Title: msl3 (Mycolipanoate synthase), Mycobacterium tuberculosis

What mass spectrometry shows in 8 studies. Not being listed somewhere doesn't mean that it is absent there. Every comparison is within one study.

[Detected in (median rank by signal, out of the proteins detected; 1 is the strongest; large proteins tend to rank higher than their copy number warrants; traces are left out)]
* cultured cells: rank 200 of 1900 (7 studies, 38 to 390)

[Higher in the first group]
* culture filtrate of Mycobacterium tuberculosis clinical isolate S169 cultures; acid stress pH 4.5 vs pH 6.5: 2-fold (n=3)

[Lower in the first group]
* culture supernatant of Mycobacterium tuberculosis; streptomycin and telaprevir vs streptomycin alone: 1.9-fold (n=3)